Homo sapiens USP9Y Ubiquitin carboxyl-terminal hydrolase 9Y

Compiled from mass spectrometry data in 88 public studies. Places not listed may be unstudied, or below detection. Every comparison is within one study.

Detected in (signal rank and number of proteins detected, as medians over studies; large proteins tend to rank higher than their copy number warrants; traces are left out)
right atrial appendage [rank 260 of 3900 (1 study)]
HFFF2 cells (Homo sapiens with Human betaherpesvirus 5) [rank 690 of 6800 (1 study)]
HFFF2 cells [rank 810 of 6700 (1 study)]
iPSC-derived neurons [rank 1200 of 7500 (2 studies, 1100 to 1200)]
KCNR cells [rank 1400 of 8700 (1 study)]
cholangiocytes [rank 1300 of 7500 (1 study)]
Mast97 cells [rank 1500 of 8700 (1 study)]
MAST109 cells [rank 1500 of 8700 (1 study)]
red blood cells [rank 530 of 930 (1 study)]
brain microvascular endothelial cells [rank 1300 of 4900 (3 studies, 1000 to 3700)]
glioma stem cells [rank 1600 of 7000 (1 study)]
blood neutrophils [rank 1400 of 4300 (3 studies, 1200 to 2200)]
SH-SY5Y cells [rank 2000 of 8100 (4 studies, 1600 to 6700)]
NCI-H660 cells [rank 2300 of 9500 (1 study)]
colorectal cancer organoids [rank 2200 of 6400 (1 study)]
skeletal muscle [rank 1900 of 4700 (3 studies, 1300 to 2200)]
heart left ventricle [rank 1400 of 2500 (1 study)]
ReN-derived astrocytes [rank 1400 of 2300 (1 study)]
BE(2)-C cells [rank 2700 of 7400 (1 study)]
aortic smooth muscle cells [rank 2300 of 5300 (1 study)]
medulloblastoma [rank 2800 of 7200 (1 study)]
occipital artery [rank 2200 of 4200 (1 study)]
temporal artery [rank 2200 of 4200 (1 study)]
OV81.2 cells [rank 3100 of 7200 (1 study)]
MDA-MB-231 cells [rank 3300 of 7900 (2 studies, 2800 to 3900)]
hCMEC/D3 cells [rank 2800 of 5500 (2 studies, 1800 to 3900)]
liver [rank 2800 of 5200 (2 studies, 2400 to 3100)]
PC-3 cells [rank 3500 of 7900 (2 studies, 2200 to 4700)]
breast tumor [rank 2700 of 4600 (1 study)]
HAP1 cells [rank 3300 of 7000 (3 studies, 2900 to 3400)]
22Rv1 cells [rank 3300 of 6600 (2 studies, 1900 to 4800)]
ovarian tumor [rank 3900 of 8900 (1 study)]
H460 cells [rank 3500 of 6500 (1 study)]
LNCaP cells [rank 3600 of 6700 (3 studies, 3400 to 3900)]
sperm [rank 3100 of 5000 (3 studies, 1700 to 3500)]
leukemic stem/progenitor cells [rank 3900 of 7800 (1 study)]
mobilized peripheral blood CD34+ cells [rank 4000 of 8300 (1 study)]
MFM223 and MDA-MB-231 cells [rank 3700 of 6900 (1 study)]
CD4+ T cells [rank 4000 of 7700 (1 study)]
HCT116 cells [rank 4200 of 8300 (1 study)]
colorectal tumor [rank 4200 of 8000 (2 studies, 1800 to 6500)]
embryoid bodies [rank 4900 of 9500 (1 study)]
induced neurons [rank 4400 of 7600 (1 study)]
monocyte-derived macrophages [rank 3900 of 5800 (1 study)]
induced pluripotent stem cells [rank 4600 of 8000 (5 studies, 1000 to 5500)]
transplanted colon organoids [rank 4300 of 6700 (1 study)]
iPSC-derived cardiomyocytes [rank 5500 of 11000 (1 study)]
Huh7 cells [rank 4500 of 7200 (1 study)]
1BR3-hTERT cells [rank 4600 of 7400 (1 study)]
VCaP cells [rank 4200 of 6300 (2 studies, 3800 to 4700)]
D283 Med cells [rank 5400 of 9600 (1 study)]
hippocampal graft (Homo sapiens with Mus musculus) [rank 5100 of 7600 (1 study)]
iPSC-derived neuronal cells [rank 5200 of 7600 (1 study)]
glioblastoma cells [rank 6000 of 8700 (2 studies, 4900 to 7000)]
kidney tubular epithelial cells [rank 6300 of 9200 (1 study)]

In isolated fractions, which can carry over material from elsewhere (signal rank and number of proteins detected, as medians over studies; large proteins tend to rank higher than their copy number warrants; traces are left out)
HEK293T cells, REEP5-positive ER membrane vesicles [rank 620 of 3700 (1 study)]
HEK293T cells, microsomes [rank 910 of 6400 (1 study)]
K562 cells, lysosomal insoluble fraction [rank 1100 of 3600 (1 study)]

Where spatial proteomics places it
cytosol [NCI-H2009 cells, NCI-H727 cells, iNeurons]

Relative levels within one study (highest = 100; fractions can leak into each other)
MN-60 cells 100, COG-LL-402h cells 99, 380 cells 74, Kasumi-9 cells 68, down to REH cells 14
HEK293T cells 100, CAL-33 cells 71, SK-N-AS cells 64, Jurkat cells 39

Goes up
human Calu-3 cells; SARS-CoV-2 infection (24 h) vs mock: 1.9× (n=3)
human HCCLM3 hepatocellular carcinoma cells; TGFB1 (10 ng/mL, 48 h) vs untreated: 1.6× (n=3)
human induced pluripotent stem cells 201B7 vs human dermal fibroblasts HDF1388 in culture; iPSC 201B7 vs parental dermal fibroblasts: 1.6× (n=3)
human iPSC-derived cardiomyocytes; day 60 vs day 5 of maturation, cTnC D65A mutant: 5.1× (n=3)
lysosomes isolated by Lyso-IP from human K562 CRISPRi cells (total lysosomal extract); ATP6V1E1 knockdown vs non-targeting control: 1.7× (n=3)
human K562 chronic myeloid leukemia cells and their imatinib-resistant derivative ImR; imatinib-resistant ImR vs parental K562, both drug-free: 1.4× (n=4)
immortalized human KM155C25 skeletal muscle satellite cells; differentiation day 2 (48 h) vs proliferating myoblasts (day -1): 1.3× (n=3)
immortalized human KM155C25 skeletal muscle satellite cells; differentiation day 3 (72 h) vs proliferating myoblasts (day -1): 1.5× (n=3)
immortalized human KM155C25 skeletal muscle satellite cells; differentiation day 4 (96 h) vs proliferating myoblasts (day -1): 1.5× (n=3)
human LUHMES cells differentiated towards neurons in culture; day 15 of differentiation vs day 0, wild type: 3.2× (n=3)
human UM-Chor1 chordoma cells expressing Cas9; TBXT-inhibiting DARPin D4 vs control DARPin E3_5, both with non-targeting sgRNA: 1.5× (n=3)

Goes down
human A375 melanoma cells; CR-1-31-B (10 nM, 36 h) vs DMSO: 1.8× (n=4)
BRAF-inhibitor-resistant human A375R melanoma cells selected with PLX4032; CR-1-31-B (10 nM, 36 h) vs DMSO: 1.8× (n=4)
brain tissue from human donors; c9+FTLD-TDP vs healthy control: 1.9× (n=10)
human HAP1 wild-type cells; IFNγ vs untreated: 1.6× (n=3)
human induced pluripotent stem cells differentiated into keratinocytes in culture; day 17 of differentiation vs day 0: 1.7× (n=5)
human Ff-I01 iPSCs differentiated into hepatocyte-like cells in 2D culture; day 7 of differentiation vs day 0 iPSCs: 2.2× (n=3)
human Ff-I01 iPSCs differentiated into hepatocyte-like cells in 2D culture; day 9 of differentiation vs day 0 iPSCs: 1.8× (n=3)
human Ff-I01 iPSCs differentiated into hepatocyte-like cells in 2D culture; day 11 of differentiation vs day 0 iPSCs: 1.7× (n=3)
human Ff-I01 iPSCs differentiated into hepatocyte-like cells in 2D culture; day 13 of differentiation vs day 0 iPSCs: 1.9× (n=3)
human Ff-I01 iPSCs differentiated into hepatocyte-like cells in 2D culture; day 21 of differentiation vs day 0 iPSCs: 3.7× (n=3)
human LNCaP cells; compound T (48 h) vs DMSO: 2.3× (n=3)

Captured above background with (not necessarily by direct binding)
Strep-Tactin pull-downs from human HEK293T cell lysate; ubiquitin pull-down vs empty beads: 21× (n=3)
anti-FLAG pull-downs from human HEK293T cells; FLAG-USP19 pull-down vs FLAG-MXRA8 pull-down: 2.5× (n=4)

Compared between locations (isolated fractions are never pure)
Homo sapiens; MCF-7 vs HEK293 cells: 5.9× lower (n=3)